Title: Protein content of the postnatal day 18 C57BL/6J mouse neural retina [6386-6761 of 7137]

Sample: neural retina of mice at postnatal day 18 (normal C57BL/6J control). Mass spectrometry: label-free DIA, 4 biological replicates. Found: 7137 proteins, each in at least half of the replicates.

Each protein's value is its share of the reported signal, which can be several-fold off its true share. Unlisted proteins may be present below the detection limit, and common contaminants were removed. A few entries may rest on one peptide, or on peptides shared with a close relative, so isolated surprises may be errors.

6386. Adcy8, Adenylate cyclase type 8 | 2.2 ppm
6387. Entpd1, Ectonucleoside triphosphate diphosphohydrolase 1 | 2.2 ppm
6388. Orc2, Origin recognition complex subunit 2 | 2.2 ppm
6389. Tpk1, Thiamine pyrophosphokinase 1 | 2.2 ppm
6390. Mrpl27, Large ribosomal subunit protein bL27m | 2.2 ppm
6391. Dus1l, tRNA-dihydrouridine(16/17) synthase [NAD(P)(+)]-like | 2.2 ppm
6392. Micall2, MICAL-like protein 2 | 2.2 ppm
6393. Crygb, Gamma-crystallin B | 2.2 ppm
6394. Phactr1, Phosphatase and actin regulator 1 | 2.2 ppm
6395. Scg3, Secretogranin-3 | 2.2 ppm
6396. Rnft2, RING finger and transmembrane domain-containing protein 2 | 2.2 ppm
6397. Rbl2, Retinoblastoma-like protein 2 | 2.2 ppm
6398. Ift88, Intraflagellar transport protein 88 homolog | 2.2 ppm
6399. Zbtb33, Transcriptional regulator Kaiso | 2.2 ppm
6400. Zhx3, Zinc fingers and homeoboxes protein 3 | 2.2 ppm
6401. Slc1a7, Excitatory amino acid transporter 5 | 2.2 ppm
6402. Afap1, Actin filament-associated protein 1 | 2.2 ppm
6403. Osbpl10, Oxysterol-binding protein-related protein 10 | 2.2 ppm
6404. Cbll1, E3 ubiquitin-protein ligase Hakai | 2.2 ppm
6405. Traf3ip1, TRAF3-interacting protein 1 | 2.2 ppm
6406. Niban1, Protein Niban 1 | 2.2 ppm
6407. Arhgef10l, Rho guanine nucleotide exchange factor 10-like protein | 2.2 ppm
6408. Synpo2, Synaptopodin-2 | 2.2 ppm
6409. Lrrc41, Leucine-rich repeat-containing protein 41 | 2.2 ppm
6410. Mlycd, Malonyl-CoA decarboxylase, mitochondrial | 2.2 ppm
6411. Mettl21A, Protein N-lysine methyltransferase METTL21A | 2.2 ppm
6412. Chrnb3, Neuronal acetylcholine receptor subunit beta-3 | 2.2 ppm
6413. Sbf2, Myotubularin-related protein 13 | 2.2 ppm
6414. Nsd2, Histone-lysine N-methyltransferase NSD2 | 2.2 ppm
6415. B4galt7, Beta-1,4-galactosyltransferase 7 | 2.2 ppm
6416. Ccdc86, Coiled-coil domain-containing protein 86 | 2.2 ppm
6417. Cartpt, Cocaine- and amphetamine-regulated transcript protein | 2.2 ppm
6418. Syt11, Synaptotagmin-11 | 2.2 ppm
6419. Atg4c, Cysteine protease ATG4C | 2.2 ppm
6420. Ptcd1, Pentatricopeptide repeat-containing protein 1, mitochondrial | 2.2 ppm
6421. Ripk1, Receptor-interacting serine/threonine-protein kinase 1 | 2.2 ppm
6422. Myh8, Myosin-8 | 2.2 ppm
6423. L3mbtl4, Lethal(3)malignant brain tumor-like protein 4 | 2.2 ppm
6424. Mkrn2, E3 ubiquitin-protein ligase makorin-2 | 2.2 ppm
6425. Kctd3, BTB/POZ domain-containing protein KCTD3 | 2.2 ppm
6426. Wdr55, WD repeat-containing protein 55 | 2.1 ppm
6427. L3mbtl2, Lethal(3)malignant brain tumor-like protein 2 | 2.1 ppm
6428. Gltp, Glycolipid transfer protein | 2.1 ppm
6429. Q8R3Y5, Uncharacterized protein C19orf47 homolog | 2.1 ppm
6430. Lpp, Lipoma-preferred partner homolog | 2.1 ppm
6431. TCAIM, T-cell activation inhibitor, mitochondrial | 2.1 ppm
6432. Etfrf1, Electron transfer flavoprotein regulatory factor 1 | 2.1 ppm
6433. Ube2j2, Ubiquitin-conjugating enzyme E2 J2 | 2.1 ppm
6434. Rybp, RING1 and YY1-binding protein | 2.1 ppm
6435. Tmem214, Transmembrane protein 214 | 2.1 ppm
6436. Odf2, Outer dense fiber protein 2 | 2.1 ppm
6437. Uaca, Uveal autoantigen with coiled-coil domains and ankyrin repeats | 2.1 ppm
6438. Tex30, Testis-expressed protein 30 | 2.1 ppm
6439. Slc25a36, Solute carrier family 25 member 36 | 2.1 ppm
6440. Polg2, DNA polymerase subunit gamma-2 | 2.1 ppm
6441. Q8C3W1, Uncharacterized protein C1orf198 homolog | 2.1 ppm
6442. S100b, Protein S100-B | 2.1 ppm
6443. Rbm4b, RNA-binding protein 4B | 2.1 ppm
6444. Zbtb14, Zinc finger and BTB domain-containing protein 14 | 2.1 ppm
6445. Spry2, Protein sprouty homolog 2 | 2.1 ppm
6446. Igkc, Immunoglobulin kappa constant | 2.1 ppm
6447. Kyat3, Kynurenine--oxoglutarate transaminase 3 | 2.1 ppm
6448. Itih5, Inter-alpha-trypsin inhibitor heavy chain H5 | 2.1 ppm
6449. Inpp5j, Phosphatidylinositol 4,5-bisphosphate 5-phosphatase A | 2.1 ppm
6450. Rbm12b1, RNA-binding protein 12B-A | 2.1 ppm
6451. Gtf2h1, General transcription factor IIH subunit 1 | 2.1 ppm
6452. Mon1a, Vacuolar fusion protein MON1 homolog A | 2.1 ppm
6453. Pias2, E3 SUMO-protein ligase PIAS2 | 2.1 ppm
6454. Atf2, Cyclic AMP-dependent transcription factor ATF-2 | 2.1 ppm
6455. Pik3r2, Phosphatidylinositol 3-kinase regulatory subunit beta | 2.1 ppm
6456. Kcnj5, G protein-activated inward rectifier potassium channel 4 | 2.1 ppm
6457. Macir, Macrophage immunometabolism regulator | 2.1 ppm
6458. Pcsk2, Neuroendocrine convertase 2 | 2.1 ppm
6459. Igf2bp3, Insulin-like growth factor 2 mRNA-binding protein 3 | 2.1 ppm
6460. Asb3, Ankyrin repeat and SOCS box protein 3 | 2.1 ppm
6461. Chrna4, Neuronal acetylcholine receptor subunit alpha-4 | 2.1 ppm
6462. Tlk1, Serine/threonine-protein kinase tousled-like 1 | 2.1 ppm
6463. Gcc2, GRIP and coiled-coil domain-containing protein 2 | 2.1 ppm
6464. F3, Tissue factor | 2.1 ppm
6465. Rragd, Ras-related GTP-binding protein D | 2.1 ppm
6466. Morc3, MORC family CW-type zinc finger protein 3 | 2.1 ppm
6467. Xkr6, XK-related protein 6 | 2.1 ppm
6468. Slc25a46, Mitochondrial outer membrane protein SLC25A46 | 2.1 ppm
6469. Gpr101, Probable G-protein coupled receptor 101 | 2.1 ppm
6470. Obscn, Obscurin | 2.1 ppm
6471. Bbx, HMG box transcription factor BBX | 2.1 ppm
6472. Eral1, GTPase Era, mitochondrial | 2.1 ppm
6473. Kcnip4, Kv channel-interacting protein 4 | 2.1 ppm
6474. Znf574, Zinc finger protein 574 | 2.1 ppm
6475. Nmnat3, Nicotinamide/nicotinic acid mononucleotide adenylyltransferase 3 | 2.1 ppm
6476. Gpr89, Golgi pH regulator | 2.1 ppm
6477. Rcor3, REST corepressor 3 | 2.1 ppm
6478. Syngap1, Ras/Rap GTPase-activating protein SynGAP | 2.1 ppm
6479. Rpap1, RNA polymerase II-associated protein 1 | 2.1 ppm
6480. Klhl11, Kelch-like protein 11 | 2.1 ppm
6481. Hpx, Hemopexin | 2.1 ppm
6482. Ssh2, Protein phosphatase Slingshot homolog 2 | 2.1 ppm
6483. Trappc6a, Trafficking protein particle complex subunit 6A | 2.1 ppm
6484. Med26, Mediator of RNA polymerase II transcription subunit 26 | 2.1 ppm
6485. Glipr2, Golgi-associated plant pathogenesis-related protein 1 | 2.1 ppm
6486. Adnp2, Activity-dependent neuroprotector homeobox protein 2 | 2 ppm
6487. Dusp22, Dual specificity protein phosphatase 22 | 2 ppm
6488. Dapk1, Death-associated protein kinase 1 | 2 ppm
6489. Samd1, Sterile alpha motif domain-containing protein 1 | 2 ppm
6490. Vgf, Neurosecretory protein VGF | 2 ppm
6491. Znf32, Zinc finger protein 32 | 2 ppm
6492. Coch, Cochlin | 2 ppm
6493. Rnf157, E3 ubiquitin ligase Rnf157 | 2 ppm
6494. Zcchc3, Zinc finger CCHC domain-containing protein 3 | 2 ppm
6495. Nup50, Nuclear pore complex protein Nup50 | 2 ppm
6496. Cep350, Centrosome-associated protein 350 | 2 ppm
6497. Rcbtb2, RCC1 and BTB domain-containing protein 2 | 2 ppm
6498. Znf652, Zinc finger protein 652 | 2 ppm
6499. Edil3, EGF-like repeat and discoidin I-like domain-containing protein 3 | 2 ppm
6500. Rft1, Man(5)GlcNAc(2)-PP-dolichol translocation protein RFT1 | 2 ppm
6501. Lhfpl3, LHFPL tetraspan subfamily member 3 protein | 2 ppm
6502. Maob, Amine oxidase [flavin-containing] B | 2 ppm
6503. Gcc1, GRIP and coiled-coil domain-containing protein 1 | 2 ppm
6504. Traf6, TNF receptor-associated factor 6 | 2 ppm
6505. Pogk, Pogo transposable element with KRAB domain | 2 ppm
6506. Hykk, Hydroxylysine kinase | 2 ppm
6507. Tpbgl, Trophoblast glycoprotein-like | 2 ppm
6508. Adgra1, Adhesion G protein-coupled receptor A1 | 2 ppm
6509. Ssh1, Protein phosphatase Slingshot homolog 1 | 2 ppm
6510. Arnt, Aryl hydrocarbon receptor nuclear translocator | 2 ppm
6511. Traf3ip3, TRAF3-interacting JNK-activating modulator | 2 ppm
6512. Slc39a6, Zinc transporter ZIP6 | 2 ppm
6513. Ccdc77, Coiled-coil domain-containing protein 77 | 2 ppm
6514. Ube2g2, Ubiquitin-conjugating enzyme E2 G2 | 2 ppm
6515. Kdm3a, Lysine-specific demethylase 3A | 2 ppm
6516. S100a13, Protein S100-A13 | 2 ppm
6517. Emilin1, EMILIN-1 | 2 ppm
6518. Adcy9, Adenylate cyclase type 9 | 2 ppm
6519. Btbd1, BTB/POZ domain-containing protein 1 | 2 ppm
6520. Tsc22d4, TSC22 domain family protein 4 | 2 ppm
6521. Senp8, Sentrin-specific protease 8 | 2 ppm
6522. Fcho2, F-BAR domain only protein 2 | 2 ppm
6523. Decr2, Peroxisomal 2,4-dienoyl-CoA reductase [(3E)-enoyl-CoA-producing] | 2 ppm
6524. Fam118b, Protein FAM118B | 2 ppm
6525. Klhl25, Kelch-like protein 25 | 2 ppm
6526. Phactr4, Phosphatase and actin regulator 4 | 2 ppm
6527. Chadl, Chondroadherin-like protein | 2 ppm
6528. Rcor2, REST corepressor 2 | 1.9 ppm
6529. Mageh1, Melanoma-associated antigen H1 | 1.9 ppm
6530. Tsen15, tRNA-splicing endonuclease subunit Sen15 | 1.9 ppm
6531. Mfap3l, Microfibrillar-associated protein 3-like | 1.9 ppm
6532. Pecam1, Platelet endothelial cell adhesion molecule | 1.9 ppm
6533. Ccdc43, Coiled-coil domain-containing protein 43 | 1.9 ppm
6534. Carnmt1, Carnosine N-methyltransferase | 1.9 ppm
6535. Zbtb18, Zinc finger and BTB domain-containing protein 18 | 1.9 ppm
6536. Ears2, Nondiscriminating glutamyl-tRNA synthetase EARS2, mitochondrial | 1.9 ppm
6537. Rspry1, RING finger and SPRY domain-containing protein 1 | 1.9 ppm
6538. Scg5, Neuroendocrine protein 7B2 | 1.9 ppm
6539. Ptprj, Receptor-type tyrosine-protein phosphatase eta | 1.9 ppm
6540. Tle3, Transducin-like enhancer protein 3 | 1.9 ppm
6541. Strip2, Striatin-interacting proteins 2 | 1.9 ppm
6542. Tomm40l, Mitochondrial import receptor subunit TOM40B | 1.9 ppm
6543. Sh3kbp1, SH3 domain-containing kinase-binding protein 1 | 1.9 ppm
6544. St8sia1, Alpha-N-acetylneuraminide alpha-2,8-sialyltransferase | 1.9 ppm
6545. Bbox1, Gamma-butyrobetaine dioxygenase | 1.9 ppm
6546. GOLGA7B, Golgin subfamily A member 7B | 1.9 ppm
6547. Rnaset2a, Ribonuclease T2-A | 1.9 ppm
6548. Wdr59, GATOR2 complex protein WDR59 | 1.9 ppm
6549. Lpin1, Phosphatidate phosphatase LPIN1 | 1.9 ppm
6550. Kctd5, BTB/POZ domain-containing protein KCTD5 | 1.9 ppm
6551. Ncoa7, Nuclear receptor coactivator 7 | 1.9 ppm
6552. Itih2, Inter-alpha-trypsin inhibitor heavy chain H2 | 1.9 ppm
6553. E2f3, Transcription factor E2F3 | 1.9 ppm
6554. Armc9, LisH domain-containing protein ARMC9 | 1.9 ppm
6555. Tbc1d10a, TBC1 domain family member 10A | 1.9 ppm
6556. Prkcq, Protein kinase C theta type | 1.9 ppm
6557. Dpy19l3, Protein C-mannosyl-transferase DPY19L3 | 1.9 ppm
6558. Bmpr2, Bone morphogenetic protein receptor type-2 | 1.9 ppm
6559. Podxl2, Podocalyxin-like protein 2 | 1.9 ppm
6560. Map3k13, Mitogen-activated protein kinase kinase kinase 13 | 1.9 ppm
6561. Spred3, Sprouty-related, EVH1 domain-containing protein 3 | 1.9 ppm
6562. Gstcd, Glutathione S-transferase C-terminal domain-containing protein | 1.9 ppm
6563. Pno1, RNA-binding protein PNO1 | 1.9 ppm
6564. Hsf1, Heat shock factor protein 1 | 1.9 ppm
6565. Pign, GPI ethanolamine phosphate transferase 1 | 1.9 ppm
6566. Suz12, Polycomb protein Suz12 | 1.9 ppm
6567. Fam118a, Protein FAM118A | 1.9 ppm
6568. Focad, Focadhesin | 1.9 ppm
6569. Nsun5, 28S rRNA (cytosine-C(5))-methyltransferase | 1.9 ppm
6570. Cmbl, Carboxymethylenebutenolidase homolog | 1.9 ppm
6571. Mtmr6, Phosphatidylinositol-3,5-bisphosphate 3-phosphatase MTMR6 | 1.9 ppm
6572. Lrch1, Leucine-rich repeat and calponin homology domain-containing protein 1 | 1.9 ppm
6573. Abcd2, ATP-binding cassette sub-family D member 2 | 1.9 ppm
6574. Zfand2b, AN1-type zinc finger protein 2B | 1.9 ppm
6575. Mon1b, Vacuolar fusion protein MON1 homolog B | 1.9 ppm
6576. Gpatch2, G patch domain-containing protein 2 | 1.8 ppm
6577. Arhgap39, Rho GTPase-activating protein 39 | 1.8 ppm
6578. Abca7, ATP-binding cassette sub-family A member 7 | 1.8 ppm
6579. Chrac1, Chromatin accessibility complex protein 1 | 1.8 ppm
6580. Dhx34, Probable ATP-dependent RNA helicase DHX34 | 1.8 ppm
6581. Cnga3, Cyclic nucleotide-gated channel alpha-3 | 1.8 ppm
6582. Dync2li1, Cytoplasmic dynein 2 light intermediate chain 1 | 1.8 ppm
6583. Pla2g4a, Cytosolic phospholipase A2 | 1.8 ppm
6584. Ccdc184, Coiled-coil domain-containing protein 184 | 1.8 ppm
6585. Fem1b, Protein fem-1 homolog B | 1.8 ppm
6586. Stxbp4, Syntaxin-binding protein 4 | 1.8 ppm
6587. Znf608, Zinc finger protein 608 | 1.8 ppm
6588. Mrfap1, MORF4 family-associated protein 1 | 1.8 ppm
6589. Zfp62, Zinc finger protein 62 | 1.8 ppm
6590. Sirt7, NAD-dependent protein deacetylase sirtuin-7 | 1.8 ppm
6591. Tube1, Tubulin epsilon chain | 1.8 ppm
6592. Tnrc6c, Trinucleotide repeat-containing gene 6C protein | 1.8 ppm
6593. Grm5, Metabotropic glutamate receptor 5 | 1.8 ppm
6594. Ric3, Protein RIC-3 | 1.8 ppm
6595. Ss18, Protein SSXT | 1.8 ppm
6596. Ppan, Suppressor of SWI4 1 homolog | 1.8 ppm
6597. Pik3cb, Phosphatidylinositol 4,5-bisphosphate 3-kinase catalytic subunit beta isoform | 1.8 ppm
6598. Slc2a13, Proton myo-inositol cotransporter | 1.8 ppm
6599. Bckdk, Branched-chain alpha-ketoacid dehydrogenase kinase | 1.8 ppm
6600. Arid4a, AT-rich interactive domain-containing protein 4A | 1.8 ppm
6601. Rai14, Ankycorbin | 1.8 ppm
6602. Nat2, Arylamine N-acetyltransferase 2 | 1.8 ppm
6603. Pcdha4, Protocadherin alpha-4 | 1.7 ppm
6604. Dgkb, Diacylglycerol kinase beta | 1.7 ppm
6605. Dtnbp1, Dysbindin | 1.7 ppm
6606. Prdm10, PR domain zinc finger protein 10 | 1.7 ppm
6607. Ccdc91, Coiled-coil domain-containing protein 91 | 1.7 ppm
6608. Usp28, Ubiquitin carboxyl-terminal hydrolase 28 | 1.7 ppm
6609. Arhgef10, Rho guanine nucleotide exchange factor 10 | 1.7 ppm
6610. Vmac, Vimentin-type intermediate filament-associated coiled-coil protein | 1.7 ppm
6611. Lyst, Lysosomal-trafficking regulator | 1.7 ppm
6612. Abhd17b, Alpha/beta hydrolase domain-containing protein 17B | 1.7 ppm
6613. Atxn7, Ataxin-7 | 1.7 ppm
6614. Xylt2, Xylosyltransferase 2 | 1.7 ppm
6615. Tab3, TGF-beta-activated kinase 1 and MAP3K7-binding protein 3 | 1.7 ppm
6616. Kcnab3, Voltage-gated potassium channel subunit beta-3 | 1.7 ppm
6617. Brwd1, Bromodomain and WD repeat-containing protein 1 | 1.7 ppm
6618. Shtn1, Shootin-1 | 1.7 ppm
6619. Lsm7, U6 snRNA-associated Sm-like protein LSm7 | 1.7 ppm
6620. Pcsk1, Neuroendocrine convertase 1 | 1.7 ppm
6621. Tbc1d12, TBC1 domain family member 12 | 1.7 ppm
6622. Raf1, RAF proto-oncogene serine/threonine-protein kinase | 1.7 ppm
6623. Q9CWU4, UPF0690 protein C1orf52 homolog | 1.7 ppm
6624. Csgalnact2, Chondroitin sulfate N-acetylgalactosaminyltransferase 2 | 1.7 ppm
6625. Med29, Mediator of RNA polymerase II transcription subunit 29 | 1.7 ppm
6626. Itpr3, Inositol 1,4,5-trisphosphate-gated calcium channel ITPR3 | 1.7 ppm
6627. Dock11, Dedicator of cytokinesis protein 11 | 1.7 ppm
6628. Trpm7, Transient receptor potential cation channel subfamily M member 7 | 1.7 ppm
6629. Fnip2, Folliculin-interacting protein 2 | 1.7 ppm
6630. Poc1a, POC1 centriolar protein homolog A | 1.7 ppm
6631. Utp14a, U3 small nucleolar RNA-associated protein 14 homolog A | 1.7 ppm
6632. Rpusd2, Pseudouridylate synthase RPUSD2 | 1.7 ppm
6633. Rnd3, Rho-related GTP-binding protein RhoE | 1.7 ppm
6634. Rasip1, Ras-interacting protein 1 | 1.7 ppm
6635. Fbln5, Fibulin-5 | 1.7 ppm
6636. Abhd17c, Alpha/beta hydrolase domain-containing protein 17C | 1.7 ppm
6637. Comtd1, Catechol O-methyltransferase domain-containing protein 1 | 1.7 ppm
6638. Mmrn2, Multimerin-2 | 1.7 ppm
6639. Dlgap3, Disks large-associated protein 3 | 1.7 ppm
6640. Tmem97, Sigma intracellular receptor 2 | 1.6 ppm
6641. Kctd21, BTB/POZ domain-containing protein KCTD21 | 1.6 ppm
6642. Snapc1, snRNA-activating protein complex subunit 1 | 1.6 ppm
6643. Usp3, Ubiquitin carboxyl-terminal hydrolase 3 | 1.6 ppm
6644. Pde8a, High affinity cAMP-specific and IBMX-insensitive 3',5'-cyclic phosphodiesterase 8A | 1.6 ppm
6645. Lmcd1, LIM and cysteine-rich domains protein 1 | 1.6 ppm
6646. Phc1, Polyhomeotic-like protein 1 | 1.6 ppm
6647. Cdh24, Cadherin-24 | 1.6 ppm
6648. Trmt10a, tRNA methyltransferase 10 homolog A | 1.6 ppm
6649. Gpr107, Protein GPR107 | 1.6 ppm
6650. Igfbp7, Insulin-like growth factor-binding protein 7 | 1.6 ppm
6651. Isg15, Ubiquitin-like protein ISG15 | 1.6 ppm
6652. Astn2, Astrotactin-2 | 1.6 ppm
6653. Dohh, Deoxyhypusine hydroxylase | 1.6 ppm
6654. Tfdp1, Transcription factor Dp-1 | 1.6 ppm
6655. Kansl2, KAT8 regulatory NSL complex subunit 2 | 1.6 ppm
6656. Myo9a, Unconventional myosin-IXa | 1.6 ppm
6657. Lrrc4, Leucine-rich repeat-containing protein 4 | 1.6 ppm
6658. Akap5, A-kinase anchor protein 5 | 1.6 ppm
6659. Cln8, Protein CLN8 | 1.6 ppm
6660. Epb41l4b, Band 4.1-like protein 4B | 1.6 ppm
6661. Sharpin, Sharpin | 1.6 ppm
6662. Stard5, StAR-related lipid transfer protein 5 | 1.6 ppm
6663. Sema3a, Semaphorin-3A | 1.6 ppm
6664. Tmem94, Transmembrane protein 94 | 1.6 ppm
6665. Siae, Sialate O-acetylesterase | 1.6 ppm
6666. Ogn, Mimecan | 1.6 ppm
6667. Ptgr1, Prostaglandin reductase 1 | 1.6 ppm
6668. Nol8, Nucleolar protein 8 | 1.6 ppm
6669. Slc35f1, Solute carrier family 35 member F1 | 1.6 ppm
6670. Cox7a1, Cytochrome c oxidase subunit 7A1, mitochondrial | 1.6 ppm
6671. Znrd2, Protein ZNRD2 | 1.6 ppm
6672. B4galt3, Beta-1,4-galactosyltransferase 3 | 1.6 ppm
6673. Nlrc3, Protein NLRC3 | 1.6 ppm
6674. Dhrsx, Polyprenol dehydrogenase | 1.6 ppm
6675. Noc3l, Nucleolar complex protein 3 homolog | 1.6 ppm
6676. Epha2, Ephrin type-A receptor 2 | 1.6 ppm
6677. Mapkapk2, MAP kinase-activated protein kinase 2 | 1.6 ppm
6678. Slc43a2, Large neutral amino acids transporter small subunit 4 | 1.6 ppm
6679. Gabpb2, GA-binding protein subunit beta-2 | 1.6 ppm
6680. Fv1, Friend virus susceptibility protein 1 | 1.6 ppm
6681. Zdhhc20, Palmitoyltransferase ZDHHC20 | 1.6 ppm
6682. Cfap298, Cilia- and flagella-associated protein 298 | 1.5 ppm
6683. Cst3, Cystatin-C | 1.5 ppm
6684. Nacc2, Nucleus accumbens-associated protein 2 | 1.5 ppm
6685. Uty, Histone demethylase UTY | 1.5 ppm
6686. Kansl3, KAT8 regulatory NSL complex subunit 3 | 1.5 ppm
6687. Dus2, tRNA-dihydrouridine(20) synthase [NAD(P)+]-like | 1.5 ppm
6688. Abl2, Tyrosine-protein kinase ABL2 | 1.5 ppm
6689. Phka1, Phosphorylase b kinase regulatory subunit alpha, skeletal muscle isoform | 1.5 ppm
6690. Fgf1, Fibroblast growth factor 1 | 1.5 ppm
6691. Txndc16, Thioredoxin domain-containing protein 16 | 1.5 ppm
6692. Cluap1, Clusterin-associated protein 1 | 1.5 ppm
6693. Ano8, Anoctamin-8 | 1.5 ppm
6694. Galnt1, Polypeptide N-acetylgalactosaminyltransferase 1 | 1.5 ppm
6695. Kazn, Kazrin | 1.5 ppm
6696. Slc48a1, Heme transporter HRG1 | 1.5 ppm
6697. Plekhd1, Pleckstrin homology domain-containing family D member 1 | 1.5 ppm
6698. Pphln1, Periphilin-1 | 1.5 ppm
6699. Cnnm1, Metal transporter CNNM1 | 1.5 ppm
6700. Nktr, NK-tumor recognition protein | 1.5 ppm
6701. Znf319, Zinc finger protein 319 | 1.5 ppm
6702. Golim4, Golgi integral membrane protein 4 | 1.5 ppm
6703. Pias3, E3 SUMO-protein ligase PIAS3 | 1.5 ppm
6704. Clgn, Calmegin | 1.5 ppm
6705. Soat1, Sterol O-acyltransferase 1 | 1.5 ppm
6706. Sema4g, Semaphorin-4G | 1.5 ppm
6707. Ift20, Intraflagellar transport protein 20 homolog | 1.5 ppm
6708. Fstl1, Follistatin-related protein 1 | 1.5 ppm
6709. Arhgef4, Rho guanine nucleotide exchange factor 4 | 1.5 ppm
6710. Hexim1, Protein HEXIM1 | 1.5 ppm
6711. Dph1, 2-(3-amino-3-carboxypropyl)histidine synthase subunit 1 | 1.5 ppm
6712. Tfb1m, Dimethyladenosine transferase 1, mitochondrial | 1.5 ppm
6713. Tacr3, Neuromedin-K receptor | 1.5 ppm
6714. Ccdc32, Coiled-coil domain-containing protein 32 | 1.5 ppm
6715. Lsg1, Large subunit GTPase 1 homolog | 1.5 ppm
6716. Dglucy, D-glutamate cyclase, mitochondrial | 1.5 ppm
6717. Rfng, Beta-1,3-N-acetylglucosaminyltransferase radical fringe | 1.5 ppm
6718. Vangl2, Vang-like protein 2 | 1.5 ppm
6719. Bcam, Basal cell adhesion molecule | 1.4 ppm
6720. Med31, Mediator of RNA polymerase II transcription subunit 31 | 1.4 ppm
6721. Rnf187, E3 ubiquitin-protein ligase RNF187 | 1.4 ppm
6722. Ninj1, Ninjurin-1 | 1.4 ppm
6723. H2-K1, H-2 class I histocompatibility antigen, K-B alpha chain | 1.4 ppm
6724. Fgd1, FYVE, RhoGEF and PH domain-containing protein 1 | 1.4 ppm
6725. Arhgef40, Rho guanine nucleotide exchange factor 40 | 1.4 ppm
6726. Dennd5b, DENN domain-containing protein 5B | 1.4 ppm
6727. Txnip, Thioredoxin-interacting protein | 1.4 ppm
6728. Runx1t1, Protein CBFA2T1 | 1.4 ppm
6729. Irs2, Insulin receptor substrate 2 | 1.4 ppm
6730. Znf536, Zinc finger protein 536 | 1.4 ppm
6731. Appbp2, Amyloid protein-binding protein 2 | 1.4 ppm
6732. Pank3, Pantothenate kinase 3 | 1.4 ppm
6733. Gabpb1, GA-binding protein subunit beta-1 | 1.4 ppm
6734. Ice1, Little elongation complex subunit 1 | 1.4 ppm
6735. Rgs12, Regulator of G-protein signaling 12 | 1.4 ppm
6736. Atad2, ATPase family AAA domain-containing protein 2 | 1.4 ppm
6737. Gpld1, Phosphatidylinositol-glycan-specific phospholipase D | 1.4 ppm
6738. Eya3, Protein phosphatase EYA3 | 1.4 ppm
6739. Ctsh, Pro-cathepsin H | 1.4 ppm
6740. Asphd2, Aspartate beta-hydroxylase domain-containing protein 2 | 1.4 ppm
6741. Yif1a, Protein YIF1A | 1.4 ppm
6742. Ttf1, Transcription termination factor 1 | 1.4 ppm
6743. Sphk1, Sphingosine kinase 1 | 1.4 ppm
6744. Agfg2, Arf-GAP domain and FG repeat-containing protein 2 | 1.4 ppm
6745. Trim37, E3 ubiquitin-protein ligase TRIM37 | 1.4 ppm
6746. Lrrc49, Leucine-rich repeat-containing protein 49 | 1.4 ppm
6747. Tango6, Transport and Golgi organization protein 6 homolog | 1.4 ppm
6748. Sesn3, Sestrin-3 | 1.4 ppm
6749. ptchd1, Patched domain-containing protein 1 | 1.4 ppm
6750. Scap, Sterol regulatory element-binding protein cleavage-activating protein | 1.4 ppm
6751. Pyroxd1, Pyridine nucleotide-disulfide oxidoreductase domain-containing protein 1 | 1.4 ppm
6752. Slc22a23, Solute carrier family 22 member 23 | 1.4 ppm
6753. Ints12, Integrator complex subunit 12 | 1.4 ppm
6754. Adcyap1r1, Pituitary adenylate cyclase-activating polypeptide type I receptor | 1.4 ppm
6755. Lgals9, Galectin-9 | 1.4 ppm
6756. Ankh, Mineralization regulator ANKH | 1.4 ppm
6757. Cep70, Centrosomal protein of 70 kDa | 1.4 ppm
6758. Sik2, Serine/threonine-protein kinase SIK2 | 1.4 ppm
6759. Tnfsf9, Tumor necrosis factor ligand superfamily member 9 | 1.4 ppm
6760. Rnf169, E3 ubiquitin-protein ligase RNF169 | 1.4 ppm
6761. Eurl, Protein EURL homolog | 1.4 ppm